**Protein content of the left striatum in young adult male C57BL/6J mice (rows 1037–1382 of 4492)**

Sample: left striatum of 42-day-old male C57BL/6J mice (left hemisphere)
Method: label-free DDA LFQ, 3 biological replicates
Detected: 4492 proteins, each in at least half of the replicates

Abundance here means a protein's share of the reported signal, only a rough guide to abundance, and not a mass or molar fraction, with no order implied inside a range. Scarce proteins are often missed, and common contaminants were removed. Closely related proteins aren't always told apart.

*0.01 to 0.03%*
Abi2, Abl interactor 2
Abr, Active breakpoint cluster region-related protein
Acad9, Complex I assembly factor ACAD9, mitochondrial
Acot9/Acot10, Acyl-coenzyme A thioesterase 9, mitochondrial
Acsbg1, Long-chain-fatty-acid--CoA ligase ACSBG1
Adsl, Adenylosuccinate lyase
Adss2, Adenylosuccinate synthetase isozyme 2
Agl, Amylo-1,6-glucosidase, 4-alpha-glucanotransferase
Ak3, GTP:AMP phosphotransferase AK3, mitochondrial
Ap1g1, AP-1 complex subunit gamma-1
Apoa1, Apolipoprotein A-I
Arhgdib, Rho GDP-dissociation inhibitor 2
Arhgef7, Rho guanine nucleotide exchange factor 7
Arl3, ADP-ribosylation factor-like protein 3
Armc1, Armadillo repeat-containing protein 1
Arpc5, Actin-related protein 2/3 complex subunit 5
Arpp19, cAMP-regulated phosphoprotein 19
Ass1, Argininosuccinate synthase
Astn1, Astrotactin-1
Atad3a, ATPase family AAA domain-containing protein 3A
Atp5mk, ATP synthase F(0) complex subunit k, mitochondrial
Atp8a1, Phospholipid-transporting ATPase IA
Bag6, Large proline-rich protein BAG6
Bcl2l13, Bcl-2-like protein 13
Brk1, Protein BRICK1
Brsk1, Serine/threonine-protein kinase BRSK1
Cacybp, Calcyclin-binding protein
Carhsp1, Calcium-regulated heat stable protein 1
Celf2, CUGBP Elav-like family member 2
Cfl2, Cofilin-2
Chordc1, Cysteine and histidine-rich domain-containing protein 1
Ciapin1, Anamorsin
Clip2, CAP-Gly domain-containing linker protein 2
Copa, Coatomer subunit alpha
Copb2, Coatomer subunit beta'
Cops6, COP9 signalosome complex subunit 6
Crk, Adapter molecule crk
Cspg5, Chondroitin sulfate proteoglycan 5
Cttnbp2, Cortactin-binding protein 2
Cuta, Protein CutA
Cyb5b, Cytochrome b5 type B
Cyria, CYFIP-related Rac1 interactor A
Dgki, Diacylglycerol kinase iota
Dhodh, Dihydroorotate dehydrogenase (quinone), mitochondrial
Diras2, GTP-binding protein Di-Ras2
Dync1li2, Cytoplasmic dynein 1 light intermediate chain 2
Dynlrb1, Dynein light chain roadblock-type 1
Echs1, Enoyl-CoA hydratase, mitochondrial
Eif3a, Eukaryotic translation initiation factor 3 subunit A
Eif4g1, Eukaryotic translation initiation factor 4 gamma 1
Elavl1, ELAV-like protein 1
Elob, Elongin-B
Eloc, Elongin-C
Exog, Nuclease EXOG, mitochondrial
Fam162a, Protein FAM162A
Farsa, Phenylalanine--tRNA ligase alpha subunit
Fdps, Farnesyl pyrophosphate synthase
Fech, Ferrochelatase, mitochondrial
Fkbp2, Peptidyl-prolyl cis-trans isomerase FKBP2
Fkbp4, Peptidyl-prolyl cis-trans isomerase FKBP4
Flot2, Flotillin-2
Fxyd6, FXYD domain-containing ion transport regulator 6
G6pdx, Glucose-6-phosphate 1-dehydrogenase X
Gaa, Lysosomal alpha-glucosidase
Gcsh, Glycine cleavage system H protein, mitochondrial
Get3, ATPase GET3
Gna11, Guanine nucleotide-binding protein subunit alpha-11
Gnl1, Guanine nucleotide-binding protein-like 1
Gpc1, Glypican-1
Grhpr, Glyoxylate reductase/hydroxypyruvate reductase
Guk1, Guanylate kinase
Hdgf, Hepatoma-derived growth factor
Hexb, Beta-hexosaminidase subunit beta
Hist2h2aa1/H2ac20, Histone H2A type 2-A
Hnrnpab, Heterogeneous nuclear ribonucleoprotein A/B
Hnrnpdl, Heterogeneous nuclear ribonucleoprotein D-like
Hnrnph2, Heterogeneous nuclear ribonucleoprotein H2
Htt, Huntingtin
Ilf2, Interleukin enhancer-binding factor 2
Inpp4a, Type I inositol 3,4-bisphosphate 4-phosphatase
Ipo7, Importin-7
Isyna1, Inositol-3-phosphate synthase 1
Khdrbs1, KH domain-containing, RNA-binding, signal transduction-associated protein 1
Kiaa1671, Uncharacterized protein KIAA1671
Kif5b, Kinesin-1 heavy chain
Kpna3, Importin subunit alpha-4
Ktn1, Kinectin
Lgalsl, Galectin-related protein
Lingo1, Leucine-rich repeat and immunoglobulin-like domain-containing nogo receptor-interacting protein 1
Lmo7, LIM domain only 7
Lypla2, Acyl-protein thioesterase 2
Mapk3, Mitogen-activated protein kinase 3
Mark2, Serine/threonine-protein kinase MARK2
Mast3, Microtubule-associated serine/threonine-protein kinase 3
Mlf2, Myeloid leukemia factor 2
Mpst, 3-mercaptopyruvate sulfurtransferase
Mtatp8, ATP synthase F(0) complex subunit 8
Mtcl3, Microtubule cross-linking factor 3
Nars1, Asparagine--tRNA ligase, cytoplasmic
Ndufb1, NADH dehydrogenase [ubiquinone] 1 beta subcomplex subunit 1
Nfs1, Cysteine desulfurase
Nlgn3, Neuroligin-3
Nmt1, Glycylpeptide N-tetradecanoyltransferase 1
Ntrk2, BDNF/NT-3 growth factors receptor
Nudt3, Diphosphoinositol polyphosphate phosphohydrolase 1
Ociad1, OCIA domain-containing protein 1
Osbpl8, Oxysterol-binding protein-related protein 8
Paics, Bifunctional phosphoribosylaminoimidazole carboxylase/phosphoribosylaminoimidazole succinocarboxamide synthetase
Pcsk1n, ProSAAS
Pcyt2, Ethanolamine-phosphate cytidylyltransferase
Pdia4, Protein disulfide-isomerase A4
Pgls, 6-phosphogluconolactonase
Pgp, Glycerol-3-phosphate phosphatase
Pitpnm2, Membrane-associated phosphatidylinositol transfer protein 2
Pitrm1, Presequence protease, mitochondrial
Ppp1r1a, Protein phosphatase 1 regulatory subunit 1A
Ppp1r2, Protein phosphatase inhibitor 2
Ppp5c, Serine/threonine-protein phosphatase 5
Prps1, Ribose-phosphate pyrophosphokinase 1
Prpsap2, Phosphoribosyl pyrophosphate synthase-associated protein 2
Psma3, Proteasome subunit alpha type-3
Psmb4, Proteasome subunit beta type-4
Psmd11, 26S proteasome non-ATPase regulatory subunit 11
Psmd13, 26S proteasome non-ATPase regulatory subunit 13
Psmd3, 26S proteasome non-ATPase regulatory subunit 3
Ptgr2, Prostaglandin reductase 2
Ptma, Prothymosin alpha
Rab1b, Ras-related protein Rab-1B
Rbbp4, Histone-binding protein RBBP4
Rbbp7, Histone-binding protein RBBP7
Rdx, Radixin
Rhog, Rho-related GTP-binding protein RhoG
Rims1, Regulating synaptic membrane exocytosis protein 1
Rnh1, Ribonuclease inhibitor
Rpl12, Large ribosomal subunit protein uL11
Rpl5, Large ribosomal subunit protein uL18
Rpl6, Large ribosomal subunit protein eL6
Rpl7a, Large ribosomal subunit protein eL8
Rpl8, Large ribosomal subunit protein uL2
Rps15, Small ribosomal subunit protein uS19
Rps19, Small ribosomal subunit protein eS19
Rps3, Small ribosomal subunit protein uS3
Sar1a, Small COPII coat GTPase SAR1A
Sbf1, Myotubularin-related protein 5
Scamp5, Secretory carrier-associated membrane protein 5
Serpina1e, Alpha-1-antitrypsin 1-5
Setd7, Histone-lysine N-methyltransferase SETD7
Sfxn1, Sideroflexin-1
Sgta, Small glutamine-rich tetratricopeptide repeat-containing protein alpha
Slc12a2, Solute carrier family 12 member 2
Slc25a1, Tricarboxylate transport protein, mitochondrial
Slc32a1, Vesicular inhibitory amino acid transporter
Snap47, Synaptosomal-associated protein 47
Sorbs1, Sorbin and SH3 domain-containing protein 1
Srgap3, SLIT-ROBO Rho GTPase-activating protein 3
Srsf1, Serine/arginine-rich splicing factor 1
Ssb, Lupus La protein homolog
Stk39, STE20/SPS1-related proline-alanine-rich protein kinase
Synm, Synemin
Syt7, Synaptotagmin-7
Timm9, Mitochondrial import inner membrane translocase subunit Tim9
Tiprl, TIP41-like protein
Tmod1, Tropomodulin-1
Tmsb10, Thymosin beta-10
Tnc, Tenascin
Tnik, Traf2 and NCK-interacting protein kinase
Tpd52, Tumor protein D52
Trap1, Heat shock protein 75 kDa, mitochondrial
Trim28, Transcription intermediary factor 1-beta
Trim3, Tripartite motif-containing protein 3
Trio, Triple functional domain protein
Txnl1, Thioredoxin-like protein 1
Uba5, Ubiquitin-like modifier-activating enzyme 5
Ube2d2/Ube2d3, Ubiquitin-conjugating enzyme E2 D2
Uggt1, UDP-glucose:glycoprotein glucosyltransferase 1
Uqcr10, Cytochrome b-c1 complex subunit 9
Usp15, Ubiquitin carboxyl-terminal hydrolase 15
Vat1, Synaptic vesicle membrane protein VAT-1 homolog
Vps29, Vacuolar protein sorting-associated protein 29
Xpnpep1, Xaa-Pro aminopeptidase 1

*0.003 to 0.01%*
Abhd12, Lysophosphatidylserine lipase ABHD12
Acadl, Long-chain specific acyl-CoA dehydrogenase, mitochondrial
Acot13, Acyl-coenzyme A thioesterase 13
Adam23, Disintegrin and metalloproteinase domain-containing protein 23
Adk, Adenosine kinase
Akr7a2, Aflatoxin B1 aldehyde reductase member 2
Alg2, Alpha-1,3/1,6-mannosyltransferase ALG2
Ap2s1, AP-2 complex subunit sigma
Aqp4, Aquaporin-4
Arhgap32, Rho GTPase-activating protein 32
Arhgap44, Rho GTPase-activating protein 44
Arpp21, cAMP-regulated phosphoprotein 21
Aspa, Aspartoacylase
Atad1, Outer mitochondrial transmembrane helix translocase
Atl2, Atlastin-2
Atox1, Copper transport protein ATOX1
Auh, Methylglutaconyl-CoA hydratase, mitochondrial
Cab39, Calcium-binding protein 39
Cacna1e, Voltage-dependent R-type calcium channel subunit alpha-1E
Cacna2d2, Voltage-dependent calcium channel subunit alpha-2/delta-2
Cacnb4, Voltage-dependent L-type calcium channel subunit beta-4
Calcoco1, Calcium-binding and coiled-coil domain-containing protein 1
Camk1d, Calcium/calmodulin-dependent protein kinase type 1D
Capns1, Calpain small subunit 1
Caprin1, Caprin-1
Cbx3, Chromobox protein homolog 3
Cds2, Phosphatidate cytidylyltransferase 2
Chl1, Neural cell adhesion molecule L1-like protein
Cnksr2, Connector enhancer of kinase suppressor of ras 2
Cntfr, Ciliary neurotrophic factor receptor subunit alpha
Copb1, Coatomer subunit beta
Crocc, Rootletin
Cryab, Alpha-crystallin B chain
Csnk2a2, Casein kinase II subunit alpha'
Csnk2b, Casein kinase II subunit beta
Ctnnd1, Catenin delta-1
Cul3, Cullin-3
Cyp46a1, Cholesterol 24-hydroxylase
D430041D05Rik, RIKEN cDNA D430041D05 gene
Dars1, Aspartate--tRNA ligase, cytoplasmic
Dclk2, Serine/threonine-protein kinase DCLK2
Dctn4, Dynactin subunit 4
Dgkh, Diacylglycerol kinase eta
Dlgap4, Disks large-associated protein 4
Dnajc11, DnaJ homolog subfamily C member 11
Dock3, Dedicator of cytokinesis protein 3
Eea1, Early endosome antigen 1
Ehd1, EH domain-containing protein 1
Epn2, Epsin-2
Exoc1, Exocyst complex component 1
Fbxo2, F-box only protein 2
Fsd1, Fibronectin type III and SPRY domain-containing protein 1
Gamt, Guanidinoacetate N-methyltransferase
Gart, Trifunctional purine biosynthetic protein adenosine-3
Gas7, Growth arrest-specific protein 7
Glrx3, Glutaredoxin-3
Gps1, COP9 signalosome complex subunit 1
Gpx1, Glutathione peroxidase 1
Gsk3a, Glycogen synthase kinase-3 alpha
Gspt1, Eukaryotic peptide chain release factor GTP-binding subunit ERF3A
Gsr, Glutathione reductase, mitochondrial
Gsto1, Glutathione S-transferase omega-1
Gucy1a2, Guanylate cyclase 1, soluble, alpha 2
Hdlbp, Vigilin
Hgs, Hepatocyte growth factor-regulated tyrosine kinase substrate
Hip1r, Huntingtin-interacting protein 1-related protein
Hmgcl, Hydroxymethylglutaryl-CoA lyase, mitochondrial
Hnrnpll, Heterogeneous nuclear ribonucleoprotein L-like
Hspa2, Heat shock-related 70 kDa protein 2
Ilf3, Interleukin enhancer-binding factor 3
Isoc2a, Isochorismatase domain-containing protein 2A
Jcad, Junctional cadherin 5-associated protein
Kbtbd11, Kelch repeat and BTB domain-containing protein 11
Kcnd2, A-type voltage-gated potassium channel KCND2
Lcmt1, Leucine carboxyl methyltransferase 1
Lrrc47, Leucine-rich repeat-containing protein 47
Maoa, Amine oxidase [flavin-containing] A
Maob, Amine oxidase [flavin-containing] B
Map1lc3a, Microtubule-associated protein 1 light chain 3 alpha
Mat2a, S-adenosylmethionine synthase isoform type-2
Mat2b, Methionine adenosyltransferase 2 subunit beta
Mfn2, Mitofusin-2
Micos10, MICOS complex subunit Mic10
Mtx1, Metaxin-1
Myo1d, Unconventional myosin-Id
Myo6, Unconventional myosin-VI
Nampt, Nicotinamide phosphoribosyltransferase
Nceh1, Neutral cholesterol ester hydrolase 1
Ncs1, Neuronal calcium sensor 1
Ndufb11, NADH dehydrogenase [ubiquinone] 1 beta subcomplex subunit 11, mitochondrial
Necab1, N-terminal EF-hand calcium-binding protein 1
Nedd8, Ubiquitin-like protein NEDD8
Nisch, Nischarin
Nit2, Omega-amidase NIT2
Nlrx1, NLR family member X1
Nptxr, Neuronal pentraxin receptor
Pcyox1, Prenylcysteine oxidase 1
Pitpnc1, Cytoplasmic phosphatidylinositol transfer protein 1
Pld3, 5'-3' exonuclease PLD3
Plxna1, Plexin-A1
Ppib, Peptidyl-prolyl cis-trans isomerase B
Ppm1f, Protein phosphatase 1F
Prdx4, Peroxiredoxin-4
Prkca, Protein kinase C alpha type
Prkcsh, Glucosidase 2 subunit beta
Prpf19, Pre-mRNA-processing factor 19
Prpf8, Pre-mRNA-processing-splicing factor 8
Psap, Uncharacterized protein
Psma4, Proteasome subunit alpha type-4
Psmb3, Proteasome subunit beta type-3
Psmb5, Proteasome subunit beta type-5
Psmc2, 26S proteasome regulatory subunit 7
Psmc5, 26S proteasome regulatory subunit 8
Pspc1, Paraspeckle component 1
Rab35, Ras-related protein Rab-35
Rab3gap1, Rab3 GTPase-activating protein catalytic subunit
Rab3gap2, Rab3 GTPase-activating protein non-catalytic subunit
Rab5a, Ras-related protein Rab-5A
Rabggta, Geranylgeranyl transferase type-2 subunit alpha
Rad23b, UV excision repair protein RAD23 homolog B
Rbm3, RNA-binding protein 3
Rcn2, Reticulocalbin-2
Rgs6, Regulator of G-protein signaling 6
Rpl10a, Large ribosomal subunit protein uL1
Rpl15, Large ribosomal subunit protein eL15
Rpl17, Large ribosomal subunit protein uL22
Rpl22, Large ribosomal subunit protein eL22
Rps12, Small ribosomal subunit protein eS12
Rps13, Small ribosomal subunit protein uS15
Rps18, Small ribosomal subunit protein uS13
Rps2, Small ribosomal subunit protein uS5
Rps28, Small ribosomal subunit protein eS28
Rps6, Small ribosomal subunit protein eS6
RTRAF, RNA transcription, translation and transport factor protein
Scg2, Secretogranin-2
Scn2b, Sodium channel regulatory subunit beta-2
Sec22b, Vesicle-trafficking protein SEC22b
Sec23a, Protein transport protein Sec23A
Sf3b1, Splicing factor 3B subunit 1
Sh3gl1, Endophilin-A2
Sik3, Serine/threonine-protein kinase SIK3
Slc4a10, Sodium-driven chloride bicarbonate exchanger
Slc6a11, Sodium- and chloride-dependent GABA transporter 3
Smap1, Stromal membrane-associated protein 1
Snx12, Sorting nexin-12
Sorbs2, Sorbin and SH3 domain-containing protein 2
Spr, Sepiapterin reductase
Srgap2, SLIT-ROBO Rho GTPase-activating protein 2
Stam, Signal transducing adapter molecule 1
Stx12, Syntaxin-12
Tecpr1, Tectonin beta-propeller repeat-containing protein 1
Tfg, PB1 domain-containing protein
Tjp1, Tight junction protein 1
Tom1, Target of Myb1 membrane trafficking protein
Tomm40, Mitochondrial import receptor subunit TOM40 homolog
Tppp3, Tubulin polymerization-promoting protein family member 3
Trim9, E3 ubiquitin-protein ligase TRIM9
Tspan2, Tetraspanin-2
Ttyh1, Protein tweety homolog 1
Twf2, Twinfilin-2
Uba2, SUMO-activating enzyme subunit 2
Ube2k, Ubiquitin-conjugating enzyme E2 K
Vars1, Valine--tRNA ligase
Vbp1, Prefoldin subunit 3
Vcpip1, Deubiquitinating protein VCPIP1
Ykt6, Synaptobrevin homolog YKT6